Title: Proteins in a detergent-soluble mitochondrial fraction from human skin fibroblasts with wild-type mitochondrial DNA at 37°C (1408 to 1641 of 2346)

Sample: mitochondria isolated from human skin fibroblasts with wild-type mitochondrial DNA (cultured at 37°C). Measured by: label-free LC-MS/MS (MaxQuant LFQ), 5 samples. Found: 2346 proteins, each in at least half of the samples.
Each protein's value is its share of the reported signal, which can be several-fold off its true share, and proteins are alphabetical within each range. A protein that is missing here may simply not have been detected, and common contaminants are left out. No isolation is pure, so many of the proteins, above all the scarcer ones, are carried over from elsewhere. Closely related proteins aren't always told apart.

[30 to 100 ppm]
ABCD3 ATP-binding cassette sub-family D member 3  annotated in: peroxisome
AFAP1 Actin filament-associated protein 1  annotated in: cytoplasm and cytoskeleton
ALDH3A2 Aldehyde dehydrogenase family 3 member A2  annotated in: microsome membrane and endoplasmic reticulum
ALG1 Chitobiosyldiphosphodolichol beta-mannosyltransferase  annotated in: endoplasmic reticulum
ARPC5 Actin-related protein 2/3 complex subunit 5  annotated in: cytoplasm and cytoskeleton
BMP2K BMP-2-inducible protein kinase  annotated in: nucleus
BTF3 Transcription factor BTF3  annotated in: cytoplasm and nucleus
C1GALT1 Glycoprotein-N-acetylgalactosamine 3-beta-galactosyltransferase 1  annotated in: membrane
C1GALT1C1 C1GALT1-specific chaperone 1  annotated in: membrane
CA5B Carbonic anhydrase 5B, mitochondrial  annotated in: mitochondrion
CCAR2 Cell cycle and apoptosis regulator protein 2  annotated in: nucleus and cytoplasm
CD55 Complement decay-accelerating factor  annotated in: cell membrane and secreted
CDC42EP3 Cdc42 effector protein 3  annotated in: endomembrane system and cytoplasm
CDS2 Phosphatidate cytidylyltransferase 2  annotated in: endoplasmic reticulum
CEMIP2 Cell surface hyaluronidase CEMIP2  annotated in: cell membrane
CISD2 CDGSH iron-sulfur domain-containing protein 2  annotated in: endoplasmic reticulum and mitochondrion
CLIC1 Chloride intracellular channel protein 1  annotated in: nucleus and cytoplasm
CLPTM1L Lipid scramblase CLPTM1L  annotated in: endoplasmic reticulum
CNPY2 Protein canopy homolog 2  annotated in: endoplasmic reticulum
CRIM1 Cysteine-rich motor neuron 1 protein  annotated in: secreted and cell membrane
CTSA Lysosomal protective protein  annotated in: lysosome
DHCR7 7-dehydrocholesterol reductase  annotated in: endoplasmic reticulum
DNAJA1 DnaJ homolog subfamily A member 1  annotated in: membrane and cytoplasm
DNAJC10 DnaJ homolog subfamily C member 10  annotated in: endoplasmic reticulum
ECHDC1 Ethylmalonyl-CoA decarboxylase  annotated in: cytoplasm and cytosol
EIF5 Eukaryotic translation initiation factor 5  annotated in: cytoplasm
EXOC1 Exocyst complex component 1  annotated in: midbody and midbody ring
EXOC4 Exocyst complex component 4  annotated in: midbody and midbody ring
EXOC7 Exocyst complex component 7  annotated in: cytoplasm and cytosol
EXOSC1 Exosome complex component CSL4  annotated in: nucleus and nucleolus
FAU Ubiquitin-like FUBI-ribosomal protein eS30 fusion protein  annotated in: cytoplasm and nucleus
FBL rRNA 2'-O-methyltransferase fibrillarin  annotated in: nucleus and nucleolus
FBLN1 Fibulin-1  annotated in: secreted and extracellular space
GADD45GIP1 Large ribosomal subunit protein mL64  annotated in: mitochondrion and nucleus
GALNT7 N-acetylgalactosaminyltransferase 7  annotated in: Golgi
GCC2 GRIP and coiled-coil domain-containing protein 2  annotated in: cytoplasm and Golgi
GNG12 Guanine nucleotide-binding protein G(I)/G(S)/G(O) subunit gamma-12  annotated in: cell membrane
GNS N-acetylglucosamine-6-sulfatase  annotated in: lysosome
GOLGA1 Golgin subfamily A member 1  annotated in: Golgi and cytoplasmic vesicle
GOLM1 Golgi membrane protein 1  annotated in: Golgi
HTATIP2 Protein HTATIP2  annotated in: cytoplasm
IGFBP4 Insulin-like growth factor-binding protein 4  annotated in: secreted
INF2 Inverted formin-2  annotated in: cytoplasm and perinuclear region
INTS3 Integrator complex subunit 3  annotated in: nucleus and cytoplasm
IWS1 Protein IWS1 homolog  annotated in: nucleus
KLC1 Kinesin light chain 1  annotated in: cell projection and growth cone
KPNA3 Importin subunit alpha-4  annotated in: cytoplasm and nucleus
LAMA4 Laminin subunit alpha-4  annotated in: secreted and extracellular space
LBR Delta(14)-sterol reductase LBR  annotated in: nucleus and endoplasmic reticulum
LRRC47 Leucine-rich repeat-containing protein 47
ME3 NADP-dependent malic enzyme, mitochondrial  annotated in: mitochondrion
MIA2 Melanoma inhibitory activity protein 2  annotated in: endoplasmic reticulum
MINPP1 Multiple inositol polyphosphate phosphatase 1  annotated in: endoplasmic reticulum and secreted
MPDU1 Mannose-P-dolichol utilization defect 1 protein  annotated in: membrane
MRE11 Double-strand break repair protein MRE11  annotated in: nucleus and chromosome
MRPL30 Large ribosomal subunit protein uL30m  annotated in: mitochondrion
MRPS26 Small ribosomal subunit protein mS26  annotated in: mitochondrion
MTFR1L Mitochondrial fission regulator 1-like  annotated in: mitochondrion
MXRA8 Matrix remodeling-associated protein 8  annotated in: cell membrane and cell junction
NAPG Gamma-soluble NSF attachment protein  annotated in: membrane and Golgi
NCOR1 Nuclear receptor corepressor 1  annotated in: nucleus
NOA1 Nitric oxide-associated protein 1  annotated in: mitochondrion
NPC2 NPC intracellular cholesterol transporter 2  annotated in: secreted and endoplasmic reticulum
NPLOC4 Nuclear protein localization protein 4 homolog  annotated in: cytoplasm and cytosol
NUDT21 Cleavage and polyadenylation specificity factor subunit 5  annotated in: nucleus and cytoplasm
NUDT9 ADP-ribose pyrophosphatase, mitochondrial  annotated in: mitochondrion
NUP155 Nuclear pore complex protein Nup155  annotated in: nucleus and nuclear pore complex
NUP98 Nuclear pore complex protein Nup98-Nup96  annotated in: nucleus and nuclear pore complex
PCYT1A Choline-phosphate cytidylyltransferase A  annotated in: cytoplasm and cytosol
PDAP1 28 kDa heat- and acid-stable phosphoprotein
PRAF2 PRA1 family protein 2  annotated in: endosome membrane
PRORP Mitochondrial ribonuclease P catalytic subunit  annotated in: mitochondrion
PRPF3 U4/U6 small nuclear ribonucleoprotein Prp3  annotated in: nucleus
PRPF4 U4/U6 small nuclear ribonucleoprotein Prp4  annotated in: nucleus
PSPC1 Paraspeckle component 1  annotated in: nucleus and nucleolus
QKI KH domain-containing RNA-binding protein QKI  annotated in: nucleus and cytoplasm
RALA Ras-related protein Ral-A  annotated in: cell membrane and cleavage furrow
RANBP2 E3 SUMO-protein ligase RanBP2  annotated in: nucleus and nuclear pore complex
RAP2C Ras-related protein Rap-2c  annotated in: cytoplasm and recycling endosome membrane
RCC1L RCC1-like G exchanging factor-like protein  annotated in: mitochondrion
RMDN1 Regulator of microtubule dynamics protein 1  annotated in: cytoplasm and cytoskeleton
RPL35A Large ribosomal subunit protein eL33  annotated in: cytoplasm
RPS15A 40S ribosomal protein S15a
SCAMP4 Secretory carrier-associated membrane protein 4  annotated in: membrane
SEC24C Protein transport protein Sec24C  annotated in: cytoplasmic vesicle and copii-coated vesicle membrane
SEC24D Protein transport protein Sec24D  annotated in: cytoplasmic vesicle and copii-coated vesicle membrane
SEC62 Translocation protein SEC62  annotated in: endoplasmic reticulum
SH3GLB1 Endophilin-B1  annotated in: cytoplasm and Golgi
SLC16A1 Monocarboxylate transporter 1  annotated in: cell membrane and basolateral cell membrane
SLC25A40 Mitochondrial glutathione transporter SLC25A40  annotated in: mitochondrion
SLC27A1 Long-chain fatty acid transport protein 1  annotated in: cell membrane and endomembrane system
SLC39A14 Metal cation symporter ZIP14  annotated in: cell membrane and apical cell membrane
SPRYD4 SPRY domain-containing protein 4
SRSF6/SRSF4 Serine/arginine-rich splicing factor 6  annotated in: nucleus
STC2 Stanniocalcin-2  annotated in: secreted
STUB1 E3 ubiquitin-protein ligase CHIP  annotated in: cytoplasm and nucleus
SYNJ2BP Synaptojanin-2-binding protein  annotated in: mitochondrion
TBL2 Transducin beta-like protein 2
THOC1 THO complex subunit 1  annotated in: nucleus and nucleoplasm
THOC2 THO complex subunit 2  annotated in: nucleus and cytoplasm
TJP2 Tight junction protein 2  annotated in: cell junction and adherens junction
TMED1 Transmembrane emp24 domain-containing protein 1  annotated in: cell membrane and endoplasmic reticulum
TRIOBP TRIO and F-actin-binding protein  annotated in: nucleus and cytoplasm
TRNT1 CCA tRNA nucleotidyltransferase 1, mitochondrial  annotated in: mitochondrion and cytoplasm
TUBA1A/TUBA3E Tubulin alpha-1A chain  annotated in: cytoplasm and cytoskeleton
UBAP2L Ubiquitin-associated protein 2-like  annotated in: nucleus and chromosome
ZC3H14 Zinc finger CCCH domain-containing protein 14  annotated in: nucleus and cytoplasm

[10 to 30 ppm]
ACOT8 Acyl-coenzyme A thioesterase 8  annotated in: peroxisome
ACSF3 Malonate--CoA ligase ACSF3, mitochondrial  annotated in: mitochondrion
ACTL6A Actin-like protein 6A  annotated in: nucleus
ADA Adenosine deaminase  annotated in: cell membrane and cell junction
AIDA Axin interactor, dorsalization-associated protein
ALG2 Alpha-1,3/1,6-mannosyltransferase ALG2  annotated in: endoplasmic reticulum
ANO10 Anoctamin-10  annotated in: cell membrane
ANO6 Anoctamin-6  annotated in: cell membrane
ARL1 ADP-ribosylation factor-like protein 1  annotated in: Golgi and membrane
ARSB Arylsulfatase B  annotated in: lysosome and cell surface
ASAH1 Acid ceramidase  annotated in: lysosome and secreted
ATP11C Phospholipid-transporting ATPase IG  annotated in: cell membrane and endoplasmic reticulum
ATP6V0A1 V-type proton ATPase 116 kDa subunit a 1  annotated in: cytoplasmic vesicle and clathrin-coated vesicle membrane
B3GAT3 Galactosylgalactosylxylosylprotein 3-beta-glucuronosyltransferase 3  annotated in: Golgi
BAG3 BAG family molecular chaperone regulator 3  annotated in: nucleus and cytoplasm
BAIAP2 BAR/IMD domain-containing adapter protein 2  annotated in: cytoplasm and membrane
BAZ1B Tyrosine-protein kinase BAZ1B  annotated in: nucleus
CAST Calpastatin
CD81 CD81 antigen  annotated in: cell membrane and basolateral cell membrane
CHERP Calcium homeostasis endoplasmic reticulum protein  annotated in: cytoplasm and perinuclear region
CHID1 Chitinase domain-containing protein 1  annotated in: secreted and lysosome
CLIC4 Chloride intracellular channel protein 4  annotated in: cytoplasm and cytoskeleton
CLPP ATP-dependent Clp protease proteolytic subunit, mitochondrial  annotated in: mitochondrion
COL16A1 Collagen alpha-1(XVI) chain  annotated in: secreted and extracellular space
COPA Coatomer subunit alpha  annotated in: cytoplasm and Golgi
COX7A2L Cytochrome c oxidase subunit 7A2-like, mitochondrial  annotated in: mitochondrion
CPSF7 Cleavage and polyadenylation specificity factor subunit 7  annotated in: nucleus and cytoplasm
CSNK2A1/CSNK2A3 Casein kinase II subunit alpha  annotated in: nucleus
CYBRD1 Plasma membrane ascorbate-dependent reductase CYBRD1  annotated in: cell membrane and apical cell membrane
DECR2 Peroxisomal 2,4-dienoyl-CoA reductase [(3E)-enoyl-CoA-producing]  annotated in: peroxisome
DEK Protein DEK  annotated in: nucleus
DNAJA2 DnaJ homolog subfamily A member 2  annotated in: membrane
ECSIT Evolutionarily conserved signaling intermediate in Toll pathway, mitochondrial  annotated in: cytoplasm and nucleus
EFNB2 Ephrin-B2  annotated in: cell membrane and cell junction
EIF3A Eukaryotic translation initiation factor 3 subunit A  annotated in: cytoplasm
EIF3G Eukaryotic translation initiation factor 3 subunit G  annotated in: cytoplasm and nucleus
EIF3H Eukaryotic translation initiation factor 3 subunit H  annotated in: cytoplasm
FASTKD2 FAST kinase domain-containing protein 2, mitochondrial  annotated in: mitochondrion
FDX1 Adrenodoxin, mitochondrial  annotated in: mitochondrion
FERMT2 Fermitin family homolog 2  annotated in: cytoplasm and cell cortex
FKBP14 Peptidyl-prolyl cis-trans isomerase FKBP14  annotated in: endoplasmic reticulum
GCSH Glycine cleavage system H protein, mitochondrial  annotated in: mitochondrion
GLMP Glycosylated lysosomal membrane protein  annotated in: lysosome
GNA13 Guanine nucleotide-binding protein subunit alpha-13  annotated in: cell membrane and melanosome
GPAA1 GPI-anchor transamidase component GPAA1  annotated in: endoplasmic reticulum
GPR107 Protein GPR107  annotated in: cell membrane and Golgi
GPT2 Alanine aminotransferase 2
GTF2I General transcription factor II-I  annotated in: cytoplasm and nucleus
HAX1 HCLS1-associated protein X-1  annotated in: mitochondrion and endoplasmic reticulum
HDAC2 Histone deacetylase 2  annotated in: nucleus and cytoplasm
HP1BP3 Heterochromatin protein 1-binding protein 3  annotated in: nucleus and chromosome
HSPH1 Heat shock protein 105 kDa  annotated in: cytoplasm
IARS1 Isoleucine--tRNA ligase, cytoplasmic  annotated in: cytoplasm and cytosol
ILK Scaffold protein ILK  annotated in: cell junction and focal adhesion
ITPRIP Inositol 1,4,5-trisphosphate receptor-interacting protein  annotated in: cell membrane and nucleus
KYAT3 Kynurenine--oxoglutarate transaminase 3
LEMD3 Inner nuclear membrane protein Man1  annotated in: nucleus
LPCAT2 Lysophosphatidylcholine acyltransferase 2  annotated in: endoplasmic reticulum and Golgi
LSM7 U6 snRNA-associated Sm-like protein LSm7  annotated in: nucleus
LTBP1 Latent-transforming growth factor beta-binding protein 1  annotated in: secreted and extracellular space
MAIP1 m-AAA protease-interacting protein 1, mitochondrial  annotated in: mitochondrion
MAN1A2 Mannosyl-oligosaccharide 1,2-alpha-mannosidase IB  annotated in: Golgi
MAN1B1 Endoplasmic reticulum mannosyl-oligosaccharide 1,2-alpha-mannosidase  annotated in: endoplasmic reticulum
MARCHF5 E3 ubiquitin-protein ligase MARCHF5  annotated in: mitochondrion and endoplasmic reticulum
MARS1 Methionine--tRNA ligase, cytoplasmic  annotated in: cytoplasm and cytosol
MED15 Mediator of RNA polymerase II transcription subunit 15  annotated in: cytoplasm and nucleus
MIPEP Mitochondrial intermediate peptidase  annotated in: mitochondrion
MMAA Methylmalonic aciduria type A protein, mitochondrial  annotated in: mitochondrion and cytoplasm
MRPL54 Large ribosomal subunit protein mL54  annotated in: mitochondrion
MRPS2 Small ribosomal subunit protein uS2m  annotated in: mitochondrion
MRPS6 Small ribosomal subunit protein bS6m  annotated in: mitochondrion
MTX1 Metaxin-1  annotated in: membrane and mitochondrion
NACA Nascent polypeptide-associated complex subunit alpha  annotated in: cytoplasm and nucleus
NCBP1 Nuclear cap-binding protein subunit 1  annotated in: nucleus and cytoplasm
NDRG1 Protein NDRG1  annotated in: cytoplasm and cytosol
NDUFA2 NADH dehydrogenase [ubiquinone] 1 alpha subcomplex subunit 2  annotated in: mitochondrion
NLRX1 NLR family member X1  annotated in: mitochondrion
NOC2L Nucleolar complex protein 2 homolog  annotated in: nucleus and nucleoplasm
NSUN2 RNA cytosine C(5)-methyltransferase NSUN2  annotated in: nucleus and nucleolus
PDE12 2',5'-phosphodiesterase 12  annotated in: mitochondrion
PFKP ATP-dependent 6-phosphofructokinase, platelet type  annotated in: cytoplasm
PIGT GPI-anchor transamidase component PIGT  annotated in: endoplasmic reticulum
PLP2 Proteolipid protein 2  annotated in: membrane
PPP1R9B Neurabin-2  annotated in: cytoplasm and cytoskeleton
PRCP Lysosomal Pro-X carboxypeptidase  annotated in: lysosome
PRNP Major prion protein  annotated in: cell membrane and Golgi
PSMA3 Proteasome subunit alpha type-3  annotated in: cytoplasm and nucleus
PSMB7 Proteasome subunit beta type-7  annotated in: cytoplasm and nucleus
PSMD14 26S proteasome non-ATPase regulatory subunit 14
PUS1 Pseudouridylate synthase 1 homolog  annotated in: mitochondrion and nucleus
RAB35 Ras-related protein Rab-35  annotated in: cell membrane and membrane
RAB5B Ras-related protein Rab-5B  annotated in: cell membrane and early endosome membrane
RAP1A Ras-related protein Rap-1A  annotated in: cell membrane and cytoplasm
RBM4/RBM4B RNA-binding protein 4  annotated in: nucleus and nucleolus
RER1 Protein RER1  annotated in: Golgi
RETSAT All-trans-retinol 13,14-reductase  annotated in: endoplasmic reticulum
RNPS1 RNA-binding protein with serine-rich domain 1  annotated in: nucleus and cytoplasm
RPS17 Small ribosomal subunit protein eS17  annotated in: cytoplasm and nucleus
RRAS2 Ras-related protein R-Ras2  annotated in: cell membrane and Golgi
RTN3 Reticulon-3  annotated in: endoplasmic reticulum and Golgi
RTRAF RNA transcription, translation and transport factor protein  annotated in: nucleus and cytoplasm
SAMHD1 Deoxynucleoside triphosphate triphosphohydrolase SAMHD1  annotated in: nucleus and chromosome
SAP18 Histone deacetylase complex subunit SAP18  annotated in: nucleus and cytoplasm
SCAMP1 Secretory carrier-associated membrane protein 1  annotated in: Golgi and recycling endosome membrane
SCAMP3 Secretory carrier-associated membrane protein 3  annotated in: membrane
SCIN Scinderin  annotated in: cytoplasm and cytoskeleton
SEC31A Protein transport protein Sec31A  annotated in: cytoplasm and cytoplasmic vesicle
SLC30A9 Proton-coupled zinc antiporter SLC30A9, mitochondrial  annotated in: mitochondrion and nucleus
SNRNP40 U5 small nuclear ribonucleoprotein 40 kDa protein  annotated in: nucleus
SNX2 Sorting nexin-2  annotated in: early endosome membrane and cell projection
SPECC1 Cytospin-B  annotated in: nucleus and membrane
SRSF7 Serine/arginine-rich splicing factor 7  annotated in: nucleus and cytoplasm
SSB Lupus La protein  annotated in: nucleus
STAT1 Signal transducer and activator of transcription 1-alpha/beta  annotated in: cytoplasm and nucleus
STX7 Syntaxin-7  annotated in: early endosome membrane
SUOX Sulfite oxidase, mitochondrial  annotated in: mitochondrion
TECR Very-long-chain enoyl-CoA reductase  annotated in: endoplasmic reticulum
TGFB1I1 Transforming growth factor beta-1-induced transcript 1 protein  annotated in: cell junction and focal adhesion
TMED3 Transmembrane emp24 domain-containing protein 3  annotated in: endoplasmic reticulum and Golgi
TMEM87B Transmembrane protein 87B  annotated in: Golgi
TXLNA Alpha-taxilin
TXNL1 Thioredoxin-like protein 1  annotated in: cytoplasm and nucleus
UBQLN1 Ubiquilin-1  annotated in: cytoplasm and nucleus
UHRF1 E3 ubiquitin-protein ligase UHRF1  annotated in: nucleus
VPS45 Vacuolar protein sorting-associated protein 45  annotated in: Golgi and endosome membrane
XPNPEP3 Xaa-Pro aminopeptidase 3  annotated in: mitochondrion and cytoplasm
XRCC5 X-ray repair cross-complementing protein 5  annotated in: nucleus and nucleolus